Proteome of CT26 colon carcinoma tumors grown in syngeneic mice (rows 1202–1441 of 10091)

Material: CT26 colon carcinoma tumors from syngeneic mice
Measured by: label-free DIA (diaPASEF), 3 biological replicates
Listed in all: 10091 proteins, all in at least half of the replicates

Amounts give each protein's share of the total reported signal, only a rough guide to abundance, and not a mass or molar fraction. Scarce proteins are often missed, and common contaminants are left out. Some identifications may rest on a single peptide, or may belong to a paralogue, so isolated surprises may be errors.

NADH dehydrogenase [ubiquinone] iron-sulfur protein 7, mitochondrial (Ndufs7): 0.014%; NADH dehydrogenase [ubiquinone] 1 alpha subcomplex subunit 7 (Ndufa7): 0.014%; Structural maintenance of chromosomes protein 3 (Smc3): 0.014%; Metastasis-associated protein MTA2 (Mta2): 0.014%; V-type proton ATPase subunit E 1 (Atp6v1e1): 0.014%; Phosphatidylinositol transfer protein beta isoform (Pitpnb): 0.014%; Conserved oligomeric Golgi complex subunit 6 (Cog6): 0.014%; Tryptophan--tRNA ligase, mitochondrial (Wars2): 0.014%; RNA-splicing ligase RtcB homolog (Rtcb): 0.014%; U5 small nuclear ribonucleoprotein 40 kDa protein (Snrnp40): 0.014%; CD109 antigen (Cd109): 0.014%; Dynactin subunit 2 (Dctn2): 0.014%; Hyaluronan synthase 1 (Has1): 0.014%; Catenin delta-1 (Ctnnd1): 0.014%; ATP-citrate synthase (Acly): 0.014%; Protein cornichon homolog 4 (Cnih4): 0.014%; Flotillin-1 (Flot1): 0.014%; Nucleobindin-2 (Nucb2): 0.014%; RNA-binding protein FXR2 (Fxr2): 0.014%; Caveolae-associated protein 3 (Cavin3): 0.014%; Thymidylate kinase (Dtymk): 0.014%; H/ACA ribonucleoprotein complex subunit DKC1 (Dkc1): 0.014%.
Host cell factor 1 (Hcfc1): 0.014%; Cathelicidin antimicrobial peptide (Camp): 0.014%; cAMP-dependent protein kinase type I-alpha regulatory subunit (Prkar1a): 0.014%; Mitotic spindle assembly checkpoint protein MAD2A (Mad2l1): 0.014%; Kinesin-like protein KIFC1 (Kifc1): 0.014%; NADH-cytochrome b5 reductase 1 (Cyb5r1): 0.014%; Mitochondrial potassium channel ATP-binding subunit (Abcb8): 0.014%; NADH dehydrogenase [ubiquinone] 1 beta subcomplex subunit 8, mitochondrial (Ndufb8): 0.014%; Ceramide synthase 2 (Cers2): 0.014%; Zinc transporter 7 (Slc30a7): 0.014%; CDP-diacylglycerol--inositol 3-phosphatidyltransferase (Cdipt): 0.014%; Small ribosomal subunit protein mS39 (Ptcd3): 0.014%; Cation-dependent mannose-6-phosphate receptor (M6pr): 0.014%; Delta(3,5)-Delta(2,4)-dienoyl-CoA isomerase, mitochondrial (Ech1): 0.014%; Aminoacyl tRNA synthase complex-interacting multifunctional protein 2 (Aimp2): 0.014%; NADH dehydrogenase [ubiquinone] 1 beta subcomplex subunit 11, mitochondrial (Ndufb11): 0.014%; Apoptosis regulator BAX (Bax): 0.014%; Phosphoserine phosphatase (Psph): 0.014%; Multifunctional protein CAD (Cad): 0.014%; UDP-glucuronosyltransferase 1A6 (Ugt1a6): 0.014%; Histone H1.0 (H1-0): 0.014%; Derlin-1 (Derl1): 0.014%.
AP-1 complex subunit gamma-1 (Ap1g1): 0.014%; Prostaglandin E synthase (Ptges): 0.014%; Cell growth-regulating nucleolar protein (Lyar): 0.014%; Microtubule-associated protein 1S (Map1s): 0.014%; Regulator of nonsense transcripts 1 (Upf1): 0.014%; E3 SUMO-protein ligase PIAS4 (Pias4): 0.014%; Immunoglobulin heavy constant mu (Ighm): 0.014%; Adenylyl cyclase-associated protein 2 (Cap2): 0.014%; Neurolysin, mitochondrial (Nln): 0.014%; Apoptosis-inducing factor 1, mitochondrial (Aifm1): 0.014%; Phosphatidylinositol-binding clathrin assembly protein (Picalm): 0.014%; Mitochondrial import inner membrane translocase subunit TIM44 (Timm44): 0.014%; Very long-chain specific acyl-CoA dehydrogenase, mitochondrial (Acadvl): 0.014%; Protein O-mannosyl-transferase TMTC3 (Tmtc3): 0.014%; Polyribonucleotide nucleotidyltransferase 1, mitochondrial (Pnpt1): 0.014%; MOB kinase activator 1A (Mob1a): 0.014%; Protein sprouty homolog 4 (Spry4): 0.014%; NADH-ubiquinone oxidoreductase chain 1 (Mtnd1): 0.014%; Pre-mRNA-processing factor 6 (Prpf6): 0.014%; Interleukin enhancer-binding factor 3 (Ilf3): 0.013%; N-alpha-acetyltransferase 15, NatA auxiliary subunit (Naa15): 0.013%; Eukaryotic translation initiation factor 5 (Eif5): 0.013%.
High mobility group protein B2 (Hmgb2): 0.013%; Cell division cycle 5-like protein (Cdc5l): 0.013%; Isovaleryl-CoA dehydrogenase, mitochondrial (Ivd): 0.013%; Apolipoprotein A-IV (Apoa4): 0.013%; Ras suppressor protein 1 (Rsu1): 0.013%; Propionyl-CoA carboxylase alpha chain, mitochondrial (Pcca): 0.013%; Microtubule-associated protein RP/EB family member 1 (Mapre1): 0.013%; Eukaryotic translation initiation factor 3 subunit M (Eif3m): 0.013%; DAZ-associated protein 1 (Dazap1): 0.013%; Interferon-inducible GTPase 1 (Iigp1): 0.013%; ADP-ribosylation factor-like protein 3 (Arl3): 0.013%; Galactokinase (Galk1): 0.013%; FACT complex subunit SPT16 (Supt16h): 0.013%; Splicing factor 3B subunit 5 (Sf3b5): 0.013%; UDP-glucuronosyltransferase 1A7 (Ugt1a7): 0.013%; Insulin-degrading enzyme (Ide): 0.013%; Septin-2 (Septin2): 0.013%; Vascular cell adhesion protein 1 (Vcam1): 0.013%; Vitronectin (Vtn): 0.013%; DnaJ homolog subfamily A member 1 (Dnaja1): 0.013%; Dynamin-1-like protein (Dnm1l): 0.013%; Protein SGT1 homolog (Sugt1): 0.013%.
NADH dehydrogenase [ubiquinone] 1 beta subcomplex subunit 4 (Ndufb4): 0.013%; Hematopoietic progenitor cell antigen CD34 (Cd34): 0.013%; Transmembrane protein 33 (Tmem33): 0.013%; Outer mitochondrial transmembrane helix translocase (Atad1): 0.013%; IgG receptor FcRn large subunit p51 (Fcgrt): 0.013%; Hexokinase-2 (Hk2): 0.013%; ER membrane protein complex subunit 2 (Emc2): 0.013%; WASH complex subunit 5 (Washc5): 0.013%; Epidermal growth factor receptor kinase substrate 8 (Eps8): 0.013%; Ras-related protein Ral-B (Ralb): 0.013%; Heat shock protein beta-3 (Hspb3): 0.013%; Cell surface glycoprotein MUC18 (Mcam): 0.013%; Replication protein A 70 kDa DNA-binding subunit (Rpa1): 0.013%; NADPH:adrenodoxin oxidoreductase, mitochondrial (Fdxr): 0.013%; DnaJ homolog subfamily A member 3, mitochondrial (Dnaja3): 0.013%; E3 ubiquitin-protein ligase CHIP (Stub1): 0.013%; NADPH oxidase 2 (Cybb): 0.013%; Serine/arginine-rich splicing factor 5 (Srsf5): 0.013%; Normal mucosa of esophagus-specific gene 1 protein (Nmes1): 0.013%; DNA-directed RNA polymerase II subunit RPB1 (Polr2a): 0.013%; Src substrate cortactin (Cttn): 0.013%; CCA tRNA nucleotidyltransferase 1, mitochondrial (Trnt1): 0.013%.
Four and a half LIM domains protein 3 (Fhl3): 0.013%; Ras-related protein Rap-2a (Rap2a): 0.013%; Structural maintenance of chromosomes protein 2 (Smc2): 0.013%; Acidic leucine-rich nuclear phosphoprotein 32 family member E (Anp32e): 0.013%; Endoplasmic reticulum membrane protein complex subunit 7 (Emc7): 0.013%; Protein NipSnap homolog 3B (Nipsnap3b): 0.013%; DNA topoisomerase 2-alpha (Top2a): 0.013%; Rabankyrin-5 (Ankfy1): 0.013%; FACT complex subunit SSRP1 (Ssrp1): 0.013%; Histone-lysine N-methyltransferase 2D (Kmt2d): 0.013%; S-adenosylmethionine synthase isoform type-2 (Mat2a): 0.013%; Guanine nucleotide-binding protein subunit alpha-11 (Gna11): 0.013%; CYFIP-related Rac1 interactor B (Cyrib): 0.013%; Trifunctional purine biosynthetic protein adenosine-3 (Gart): 0.013%; Scaffold attachment factor B1 (Safb): 0.013%; Importin subunit alpha-1 (Kpna2): 0.013%; LIM domain and actin-binding protein 1 (Lima1): 0.013%; Rab GDP dissociation inhibitor alpha (Gdi1): 0.013%; E3 SUMO-protein ligase RanBP2 (Ranbp2): 0.013%; Thioredoxin reductase-like selenoprotein T (Selenot): 0.013%; Ragulator complex protein LAMTOR1 (Lamtor1): 0.013%; Fibulin-2 (Fbln2): 0.013%.
Guanine nucleotide-binding protein G(q) subunit alpha (Gnaq): 0.013%; Splicing factor 1 (Sf1): 0.013%; Transcription elongation regulator 1 (Tcerg1): 0.013%; Annexin A8 (Anxa8): 0.013%; Signal recognition particle receptor subunit alpha (Srpra): 0.013%; OCIA domain-containing protein 1 (Ociad1): 0.013%; Tubulin-folding cofactor B (Tbcb): 0.013%; Structural maintenance of chromosomes protein 4 (Smc4): 0.013%; Actin-like protein 6A (Actl6a): 0.013%; Regulation of nuclear pre-mRNA domain-containing protein 1B (Rprd1b): 0.013%; Glutamate receptor ionotropic, NMDA 3B (Grin3b): 0.013%; Eukaryotic translation initiation factor 5B (Eif5b): 0.013%; Protein RRP5 homolog (Pdcd11): 0.012%; Ragulator complex protein LAMTOR3 (Lamtor3): 0.012%; BOS complex subunit NCLN (Ncln): 0.012%; Enoyl-CoA delta isomerase 1, mitochondrial (Eci1): 0.012%; Inverted formin-2 (Inf2): 0.012%; ADP-ribosylation factor 6 (Arf6): 0.012%; Procollagen C-endopeptidase enhancer 1 (Pcolce): 0.012%; Secretory carrier-associated membrane protein 3 (Scamp3): 0.012%; Pumilio homolog 3 (Pum3): 0.012%; Actin-binding protein WASF2 (Wasf2): 0.012%.
Threonine--tRNA ligase, mitochondrial (Tars2): 0.012%; Cleavage stimulation factor subunit 2 (Cstf2): 0.012%; ADP-ribosylation factor-like protein 1 (Arl1): 0.012%; O-phosphoseryl-tRNA(Sec) selenium transferase (Sepsecs): 0.012%; Caveolin-2 (Cav2): 0.012%; COP9 signalosome complex subunit 1 (Gps1): 0.012%; Synaptotagmin-5 (Syt5): 0.012%; RNA-binding protein FXR1 (Fxr1): 0.012%; Guanine nucleotide-binding protein-like 1 (Gnl1): 0.012%; 26S proteasome non-ATPase regulatory subunit 14 (Psmd14): 0.012%; Collagen alpha-2(I) chain (Col1a2): 0.012%; Beta-enolase (Eno3): 0.012%; Pyrroline-5-carboxylate reductase 1, mitochondrial (Pycr1): 0.012%; Rho guanine nucleotide exchange factor 1 (Arhgef1): 0.012%; PHD finger-like domain-containing protein 5A (Phf5a): 0.012%; Vitamin K epoxide reductase complex subunit 1 (Vkorc1): 0.012%; Mitochondrial inner membrane m-AAA protease component AFG3L2 (Afg3l2): 0.012%; HIG1 domain family member 1A, mitochondrial (Higd1a): 0.012%; Guanylate-binding protein 1 (Gbp1): 0.012%; Aminopeptidase N (Anpep): 0.012%; NADH dehydrogenase [ubiquinone] 1 beta subcomplex subunit 6 (Ndufb6): 0.012%; Protein flightless-1 homolog (Flii): 0.012%.
Plasminogen receptor (KT) (Plgrkt): 0.012%; NFU1 iron-sulfur cluster scaffold homolog, mitochondrial (Nfu1): 0.012%; Proteasome subunit alpha type-2 (Psma2): 0.012%; High affinity immunoglobulin epsilon receptor subunit gamma (Fcer1g): 0.012%; Serine protease HTRA2, mitochondrial (Htra2): 0.012%; Ras-related protein Rab-5B (Rab5b): 0.012%; Calponin-3 (Cnn3): 0.012%; Splicing factor 3B subunit 6 (Sf3b6): 0.012%; Integrin alpha-V (Itgav): 0.012%; Protein diaphanous homolog 1 (Diaph1): 0.012%; Cytochrome c oxidase subunit 1 (Mtco1): 0.012%; Vacuolar protein sorting-associated protein 4B (Vps4b): 0.012%; Cell division cycle and apoptosis regulator protein 1 (Ccar1): 0.012%; Caveolae-associated protein 2 (Cavin2): 0.012%; Carnitine O-acetyltransferase (Crat): 0.012%; Ragulator complex protein LAMTOR4 (Lamtor4): 0.012%; 26S proteasome non-ATPase regulatory subunit 2 (Psmd2): 0.012%; Calponin-2 (Cnn2): 0.012%; Nucleolar and coiled-body phosphoprotein 1 (Nolc1): 0.012%; Elongation factor G, mitochondrial (Gfm1): 0.012%; Phospholipid hydroperoxide glutathione peroxidase GPX4 (Gpx4): 0.012%; Multifunctional methyltransferase subunit TRM112-like protein (Trmt112): 0.012%.
Ephrin type-A receptor 2 (Epha2): 0.012%; Guanylate-binding protein 2 (Gbp2): 0.012%; Golgi reassembly-stacking protein 2 (Gorasp2): 0.012%; Aspartoacylase (Aspa): 0.012%; Clathrin interactor 1 (Clint1): 0.012%; Catalase (Cat): 0.012%; Peptidyl-prolyl cis-trans isomerase FKBP3 (Fkbp3): 0.012%; Large ribosomal subunit protein eL38 (Rpl38): 0.012%; Kinectin (Ktn1): 0.012%; PDZ and LIM domain protein 5 (Pdlim5): 0.012%; Polypyrimidine tract-binding protein 3 (Ptbp3): 0.012%; Cathepsin Z (Ctsz): 0.012%; Uridine 5'-monophosphate synthase (Umps): 0.012%; Cathepsin S (Ctss): 0.012%; Alpha-actinin-3 (Actn3): 0.012%; ADP-ribosylation factor-like protein 8B (Arl8b): 0.012%; Ubiquilin-1 (Ubqln1): 0.012%; Gamma-soluble NSF attachment protein (Napg): 0.012%; Histone acetyltransferase type B catalytic subunit (Hat1): 0.012%; PRA1 family protein 2 (Praf2): 0.012%; BTB/POZ domain-containing protein KCTD8 (Kctd8): 0.012%, seen in 2 of 3; Heme oxygenase 2 (Hmox2): 0.012%.
Aminopeptidase B (Rnpep): 0.012%; Small ribosomal subunit protein mS29 (Dap3): 0.012%; Ribosomal RNA processing protein 1 homolog A (Rrp1): 0.012%; Rho guanine nucleotide exchange factor 2 (Arhgef2): 0.012%; Protein S100-A11 (S100a11): 0.012%; Dehydrogenase/reductase SDR family member 4 (Dhrs4): 0.012%; Enhancer of mRNA-decapping protein 4 (Edc4): 0.012%; U4/U6 small nuclear ribonucleoprotein Prp4 (Prpf4): 0.012%; Potassium-transporting ATPase alpha chain 2 (Atp12a): 0.012%; Beta-2-syntrophin (Sntb2): 0.012%; Peroxisomal membrane protein PMP34 (Slc25a17): 0.012%; High mobility group protein HMGI-C (Hmga2): 0.012%; ER membrane protein complex subunit 4 (Emc4): 0.012%; Legumain (Lgmn): 0.012%; RNA cytidine acetyltransferase (Nat10): 0.012%; Probable aminopeptidase NPEPL1 (Npepl1): 0.011%; Calcium load-activated calcium channel (Tmco1): 0.011%; Palmitoyl-protein thioesterase 1 (Ppt1): 0.011%; Nuclear autoantigenic sperm protein (Nasp): 0.011%; Golgi resident protein GCP60 (Acbd3): 0.011%.